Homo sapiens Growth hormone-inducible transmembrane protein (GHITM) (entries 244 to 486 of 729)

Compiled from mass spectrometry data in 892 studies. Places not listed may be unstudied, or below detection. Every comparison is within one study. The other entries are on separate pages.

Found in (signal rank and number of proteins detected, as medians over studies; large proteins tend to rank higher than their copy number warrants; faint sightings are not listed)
• cerebral organoids — no. 2300 of 6100 (4 studies, 1400 to 3300)
• embryoid bodies — no. 2500 of 7200 (1 study)
• iPSC-derived midbrain progenitor cells — no. 2400 of 6700 (1 study)
• olfactory neuroepithelial cells — no. 1600 of 2900 (1 study)
• H441 cells — no. 2600 of 7600 (3 studies, 2000 to 2900)
• colon organoids — no. 2500 of 7500 (1 study)
• myospheres — no. 1500 of 2500 (1 study)
• OV231 cells — no. 2500 of 7200 (1 study)
• HaCaT cells (Homo sapiens with Human alphaherpesvirus 1) — no. 2300 of 5800 (1 study)
• induced neurons — no. 2400 of 6700 (4 studies, 1800 to 2900)
• RKO cells — no. 2500 of 7000 (5 studies, 1600 to 3100)
• neural stem cells — no. 2700 of 8400 (2 studies)
• coronary artery endothelial cells — no. 2100 of 4800 (1 study)
• HCT-15 cells — no. 2200 of 5400 (1 study)
• HUVEC — no. 2600 of 7500 (4 studies, 1800 to 3400)
• visceral adipose tissue — no. 1400 of 2300 (1 study)
• urine — no. 1400 of 2300 (1 study)
• dermal fibroblasts — no. 2300 of 5700 (7 studies, 1600 to 4300)
• mesangial cells — no. 2500 of 6800 (1 study)
• SK-N-BE(2) cells — no. 2500 of 6600 (2 studies, 1900 to 3100)
• lung tumor — no. 2500 of 6600 (3 studies, 1600 to 2800)
• RD cells — no. 2700 of 7700 (2 studies)
• MEG-01 cells — no. 2600 of 7300 (2 studies)
• foreskin fibroblasts — no. 2600 of 7200 (1 study)
• astrocytes — no. 2100 of 4800 (2 studies, 2100 to 2200)
• cultured adipocytes — no. 2400 of 6000 (1 study)
• MDA-MB-231-LM2 cells — no. 2300 of 5600 (1 study)
• gastric cancer cell lines — no. 2700 of 7500 (1 study)
• C1R cells — no. 1500 of 2200 (1 study)
• astrocytes (Homo sapiens with Severe acute respiratory syndrome coronavirus 2) — no. 2300 of 5600 (1 study)
• diffuse intrinsic pontine glioma cells — no. 1900 of 3800 (1 study)
• UMRC-2 cells — no. 1500 of 2400 (1 study)
• induced pluripotent stem cells — no. 2700 of 7800 (11 studies, middle half 1700 to 2800)
• ileum — no. 1800 of 3500 (1 study)
• exocrine pancreas — no. 2400 of 5800 (2 studies, 2300 to 2400)
• ovarian clear cell carcinoma cells — no. 2400 of 6100 (1 study)
• A549 cells — no. 2600 of 6700 (22 studies, middle half 1900 to 3200)
• astrocytes (Homo sapiens with Human immunodeficiency virus 1 with Severe acute respiratory syndrome coronavirus 2) — no. 2300 of 5600 (1 study)
• SNU-423 cells — no. 2500 of 6600 (1 study)
• AsPC-1 cells — no. 2500 of 6700 (1 study)
• brain organoids (Homo sapiens with Oropouche virus) — no. 2300 of 5200 (1 study)
• cardiac organoids — no. 2300 of 5200 (2 studies, 1600 to 2900)
• KM12L4a cells — no. 2400 of 5600 (1 study)
• VCaP cells — no. 2500 of 6300 (2 studies, 1700 to 3200)
• HCT116 cells — no. 2500 of 6500 (20 studies, middle half 2000 to 2900)
• CD8+ T cell clones — no. 1700 of 2800 (1 study)
• substantia nigra — no. 2200 of 5000 (2 studies, 2200 to 2300)
• A673 cells — no. 2400 of 5900 (2 studies, 1200 to 3700)
• HT-1080 cells — no. 2300 of 5000 (5 studies, 1500 to 2800)
• skin fibroblasts — no. 2300 of 5000 (4 studies, 740 to 5500)
• pancreatic stroma — no. 2300 of 5300 (1 study)
• urinary bladder — no. 2200 of 4600 (1 study)
• cardiac microtissue — no. 1800 of 3300 (1 study)
• monocytes — no. 1700 of 2800 (3 studies, 1000 to 1800)
• blood neutrophils — no. 1900 of 3500 (8 studies, middle half 1100 to 2000)
• cortical organoids — no. 2200 of 4900 (4 studies, 1700 to 2800)
• Jurkat cells — no. 2800 of 7500 (8 studies, middle half 2400 to 3100)
• pancreas — no. 2600 of 6300 (2 studies, 2100 to 3100)
• SaOS-2 cells — no. 2400 of 5400 (2 studies, 2100 to 2600)
• breast — no. 2800 of 7300 (1 study)
• glioma stem cells — no. 3000 of 8500 (2 studies, 2400 to 3700)
• lung — no. 2500 of 5800 (3 studies, 1600 to 3600)
• SF188 cells — no. 1700 of 2800 (1 study)
• AML blasts — no. 2500 of 5800 (2 studies, 2100 to 2900)
• hematopoietic stem cells — no. 1900 of 3500 (1 study)
• OCI-AML2 cells — no. 2400 of 5200 (2 studies, 1700 to 3000)
• blood outgrowth endothelial cells — no. 3000 of 8300 (1 study)
• cholangiocytes — no. 2800 of 7500 (1 study)
• pancreatic islets — no. 2500 of 5800 (2 studies, 2100 to 2900)
• SNU-387 cells — no. 2600 of 6300 (2 studies, 2300 to 2900)
• monocytes (Homo sapiens with Zika virus) — no. 1800 of 2800 (1 study)
• AGS cells — no. 2400 of 5300 (3 studies, 2100 to 2600)
• kidney organoids — no. 2100 of 4200 (1 study)
• CD34+ bone marrow cells — no. 2100 of 4100 (1 study)
• pericytes (Homo sapiens with Human immunodeficiency virus 1 with Severe acute respiratory syndrome coronavirus 2) — no. 2700 of 6500 (1 study)
• motor cortex — no. 1800 of 3000 (1 study)
• iPSC-derived podocytes — no. 1900 of 3400 (1 study)
• BT-20 cells — no. 3000 of 8100 (1 study)
• pancreatic neuroendocrine neoplasm — no. 2800 of 7000 (1 study)
• dermal lymphatic endothelial cells — no. 2300 of 4600 (1 study)
• HepAD38 cells — no. 2200 of 4400 (1 study)
• intracellular in epithelial cells (Pseudomonas aeruginosa with Homo sapiens) — no. 2200 of 4200 (1 study)
• cardiac fibroblasts — no. 2100 of 3900 (1 study)
• HPAF-II cells — no. 2400 of 4900 (1 study)
• C-28/I2 cells — no. 2100 of 3800 (1 study)
• neural stem cell spheroids — no. 1700 of 2600 (1 study)
• OVCAR-3 cells — no. 3200 of 8700 (2 studies, 2700 to 3600)
• iPSC-derived cardiac cells — no. 2800 of 6800 (1 study)
• pericytes (Homo sapiens with Severe acute respiratory syndrome coronavirus 2) — no. 2800 of 6500 (1 study)
• synovial fibroblasts — no. 2600 of 6000 (1 study)
• pancreatic stellate cells — no. 2200 of 4200 (1 study)
• THP-1 cells — no. 2700 of 6100 (9 studies, middle half 1600 to 3700)
• WaGa cells (Homo sapiens with Merkel cell polyomavirus) — no. 2200 of 4000 (1 study)
• pelvis bone marrow — no. 2500 of 5500 (1 study)
• endothelial colony forming cells — no. 3100 of 8300 (1 study)
• U937 cells — no. 2800 of 6800 (2 studies, 2500 to 3200)
• PC-3 cells — no. 2900 of 6900 (7 studies, 2100 to 4900)
• GSC456 glioblastoma stem cells — no. 2900 of 7000 (1 study)
• MKL-1 cells (Homo sapiens with Merkel cell polyomavirus) — no. 2200 of 3900 (1 study)
• HEK293A cells — no. 2300 of 4400 (1 study)
• MEL202 R625G-DEG cells — no. 3100 of 7900 (1 study)
• fibroblasts (Homo sapiens with Human betaherpesvirus 5) — no. 2900 of 6900 (1 study)
• NCI-H929 cells — no. 3200 of 8500 (1 study)
• esophagus — no. 2700 of 5800 (3 studies, 1200 to 3100)
• synovial membrane — no. 2900 of 7000 (1 study)
• HEL cells — no. 2600 of 5500 (1 study)
• aortic endothelial cells — no. 3200 of 8600 (1 study)
• D283 Med cells — no. 3400 of 9600 (1 study)
• telencephalic organoids — no. 2700 of 5900 (1 study)
• brain endothelial cells — no. 3200 of 8500 (1 study)
• keratinocytes — no. 2300 of 4100 (2 studies, 1600 to 2900)
• iPSC-derived cardiomyocyte differentiation culture — no. 2300 of 4400 (1 study)
• osteosarcoma cells — no. 3000 of 7100 (1 study)
• enteroids — no. 2800 of 6300 (1 study)
• liver endothelial cells — no. 3300 of 8400 (1 study)
• A549-hACE2 cells — no. 2900 of 6700 (1 study)
• A549 cells (Homo sapiens with Influenza A virus) — no. 3300 of 8800 (2 studies, 1500 to 5100)
• iPS cells — no. 3000 of 7100 (2 studies, 2800 to 3200)
• pancreatic duct-like organoids — no. 2300 of 4200 (1 study)
• ARPE-19 cells — no. 2900 of 6600 (2 studies, 2300 to 3500)
• HLE-B3 cells — no. 2400 of 4600 (1 study)
• KBM-7 cells — no. 3100 of 7500 (1 study)
• HPAC cells — no. 2800 of 6100 (1 study)
• MelJuso cells — no. 2100 of 3400 (1 study)
• sonicate fluid — no. 1900 of 2700 (1 study)
• limbal epithelial stem cells — no. 2300 of 4100 (1 study)
• exocrine pancreas parenchyma — no. 2800 of 5900 (1 study)
• SUM159PT cells — no. 2700 of 5600 (4 studies, 1300 to 3800)
• kidney endothelial cells — no. 3400 of 8500 (1 study)
• colon submucosa/wall — no. 2000 of 3000 (1 study)
• Kasumi-1 cells — no. 2800 of 5900 (1 study)
• MOLT-4 cells — no. 2900 of 6100 (1 study)
• NB4 cells — no. 2600 of 4900 (2 studies)
• cardiac endothelial cells — no. 3400 of 8400 (1 study)
• subcutaneous adipose tissue — no. 2300 of 3900 (3 studies, 1500 to 2600)
• myotubes — no. 2200 of 3700 (2 studies, 1700 to 2800)
• OKF6/TERT1 cells — no. 2400 of 4100 (1 study)
• Ishikawa cells — no. 2700 of 5400 (2 studies, 1900 to 3600)
• neutrophils — no. 2100 of 3200 (3 studies, 2000 to 3100)
• iPSC-derived neural cells — no. 3400 of 8300 (1 study)
• MOLM-13 cells — no. 3300 of 7600 (2 studies, 2500 to 4100)
• HFFF-TERT fibroblasts (Homo sapiens with Human betaherpesvirus 5) — no. 3100 of 7000 (2 studies, 2800 to 3500)
• HPB-ALL cells — no. 2100 of 3200 (1 study)
• A549-ACE2 cells — no. 2800 of 5700 (3 studies, 1300 to 3300)
• kidney tubular epithelial cells — no. 3600 of 9200 (1 study)
• pheochromocytoma cells — no. 2300 of 3600 (1 study)
• SKOV3-IP1 cells — no. 3000 of 6300 (1 study)
• articular chondrocytes — no. 3200 of 7200 (1 study)
• MDA-MB-415 cells — no. 2400 of 4000 (1 study)
• LP-1 cells — no. 3400 of 8100 (1 study)
• giant cell tumor of bone cells — no. 3200 of 7000 (1 study)
• 2102Ep cells — no. 2100 of 3200 (1 study)
• nasal epithelium ALI culture (Homo sapiens with Severe acute respiratory syndrome coronavirus 2) — no. 2500 of 4300 (1 study)
• NALM-6 cells — no. 3400 of 8100 (1 study)
• paraganglioma — no. 2200 of 3500 (1 study)
• lung endothelial cells — no. 3500 of 8500 (1 study)
• LNCaP AI cells — no. 3100 of 6700 (1 study)
• OCI-AML3 cells — no. 2800 of 5200 (2 studies, 2300 to 3300)
• liver sinusoidal endothelial cells — no. 3200 of 6800 (1 study)
• dentate gyrus — no. 2700 of 4900 (1 study)
• HFF-1 cells (Homo sapiens with Human betaherpesvirus 5) — no. 2700 of 5100 (1 study)
• HFFF-TERT fibroblasts (Homo sapiens with human cytomegalovirus) — no. 3300 of 7300 (1 study)
• entorhinal cortex — no. 2700 of 4800 (1 study)
• premotor cortex — no. 2300 of 3700 (1 study)
• induced regulatory T cells — no. 2300 of 3500 (1 study)
• RH36 cells — no. 2500 of 4300 (1 study)
• SH-SY5Y cells — no. 3400 of 7500 (9 studies, middle half 2300 to 4000)
• A549-hACE2 cells (Homo sapiens with Severe acute respiratory syndrome coronavirus 2) — no. 3200 of 6700 (1 study)
• BxPC-3 cells — no. 2200 of 3300 (1 study)
• melanoma — no. 3300 of 7300 (1 study)
• SW1990 cells — no. 3300 of 7000 (1 study)
• Ramos cells — no. 2900 of 5400 (4 studies, 1500 to 4600)
• nasal epithelium ALI culture — no. 2600 of 4300 (1 study)
• hepatic progenitor cells — no. 2300 of 3400 (1 study)
• CD4+CCR6+ T cells — no. 2800 of 5000 (1 study)
• NCI-H838 cells — no. 2200 of 3100 (1 study)
• midbrain organoids — no. 3100 of 6300 (1 study)
• iPSC-derived cortical neurons — no. 2900 of 5500 (2 studies, 2300 to 3500)
• QBI-293 cells — no. 3300 of 7000 (1 study)
• brain microvascular endothelial cells — no. 2900 of 5300 (3 studies, 2400 to 3300)
• tumor — no. 3100 of 6200 (1 study)
• Huh7 cells (Homo sapiens with MERS coronavirus) — no. 3300 of 6900 (1 study)
• EBC-1 cells — no. 3300 of 7100 (1 study)
• mesenchymal stem cells — no. 2700 of 4800 (2 studies, 880 to 4600)
• NCI-H660 cells — no. 3900 of 9500 (1 study)
• A549-ACE2 cells (Homo sapiens with Severe acute respiratory syndrome coronavirus 2) — no. 3000 of 5700 (3 studies, 2100 to 3900)
• bronchial epithelial cells — no. 2700 of 4600 (2 studies, 2000 to 3400)
• mammary xenograft tumor (Homo sapiens with Mus musculus) — no. 3600 of 8100 (1 study)
• low-grade serous ovarian carcinoma cell lines — no. 3000 of 5500 (1 study)
• Mono-Mac-6 cells — no. 3100 of 6000 (1 study)
• bone marrow plasma cells — no. 3100 of 5900 (1 study)
• organotypic epidermis — no. 3300 of 6700 (1 study)
• right atrium — no. 2900 of 5200 (1 study)
• SK-HEP-1 cells — no. 2400 of 3600 (1 study)
• Ewing sarcoma xenograft tumors (Homo sapiens with Mus musculus) — no. 3000 of 5600 (1 study)
• SK-BR-3 cells — no. 3000 of 5600 (1 study)
• GAMG cells — no. 3400 of 7000 (2 studies)
• perirhinal cortex — no. 2900 of 4900 (1 study)
• ML-2 cells — no. 3100 of 5800 (1 study)
• stratum corneum — no. 2400 of 3500 (1 study)
• 1BR3-hTERT cells — no. 3600 of 7400 (1 study)
• MRC-5 cells (Homo sapiens with Simian adenovirus Y25 with Severe acute respiratory syndrome coronavirus 2) — no. 3200 of 5900 (1 study)
• glioblastoma cells — no. 3600 of 7200 (3 studies, 3200 to 5300)
• testis — no. 3200 of 5700 (1 study)
• OCI-AML5 cells — no. 3200 of 5900 (1 study)
• hTERT RPE-1 cells — no. 3700 of 7800 (2 studies, 3500 to 4000)
• RPE1 cells — no. 3000 of 5100 (2 studies, 2500 to 3600)
• skin organoid epidermis — no. 3600 of 7100 (1 study)
• cancer-associated fibroblasts — no. 3500 of 6700 (2 studies, 2300 to 4600)
• bone marrow mesenchymal stem cells — no. 3600 of 7100 (1 study)
• pleura — no. 3200 of 5500 (1 study)
• rectal cancer — no. 2700 of 4000 (1 study)
• naive pluripotent stem cells — no. 2800 of 4300 (1 study)
• stem cell-derived islets — no. 2900 of 4700 (1 study)
• SIG-M5 cells — no. 3300 of 5800 (1 study)
• MRC-5 cells — no. 3300 of 5900 (1 study)
• A549 cells (Homo sapiens with Influenza B virus) — no. 3200 of 5300 (1 study)
• OVCAR-8 cells — no. 3400 of 6300 (2 studies, 3100 to 3800)
• ME-1 cells — no. 3300 of 5800 (1 study)
• HMC3 cells — no. 3900 of 8100 (2 studies, 3400 to 4400)
• left atrium — no. 3200 of 5300 (1 study)
• osteoblasts — no. 3700 of 7100 (1 study)
• Huh7 cells (Homo sapiens with SARS coronavirus) — no. 3500 of 6500 (1 study)
• SKM-1 cells — no. 3400 of 6000 (1 study)
• A549-ACE2 cells (Homo sapiens with Severe acute respiratory syndrome-related coronavirus) — no. 3300 of 5700 (1 study)
• OCI-Ly1 cells — no. 3900 of 7900 (1 study)
• Hep3B2.1-7 cells — no. 3600 of 6600 (1 study)
• U1 cells (Homo sapiens with Human immunodeficiency virus 1) — no. 3600 of 6400 (1 study)
• TT cells — no. 4000 of 8100 (1 study)
• white matter — no. 3700 of 6900 (1 study)
• SK-N-BE(2) cells (Homo sapiens with Human alphaherpesvirus 3) — no. 3400 of 5600 (1 study)
• PLB-985 cells — no. 3500 of 5900 (1 study)
• patient-derived tumoroids — no. 3700 of 6600 (1 study)
• vertebra bone marrow — no. 3400 of 5400 (1 study)
• MM6 cells — no. 3500 of 5900 (1 study)
• HFFF2 cells (Homo sapiens with Human betaherpesvirus 5) — no. 3800 of 6800 (1 study)
• EOL-1 cells — no. 3600 of 5900 (1 study)
• stem cell-derived cerebral organoids — no. 3500 of 5600 (1 study)
• cerebral cortex — no. 3600 of 5600 (3 studies, 2400 to 3700)
• HFFF2 cells — no. 3900 of 6700 (1 study)
• SU.86.86 cells — no. 4200 of 7900 (1 study)
• A-498 cells — no. 4100 of 7400 (1 study)
• intestinal epithelial cell monolayers — no. 3500 of 5500 (1 study)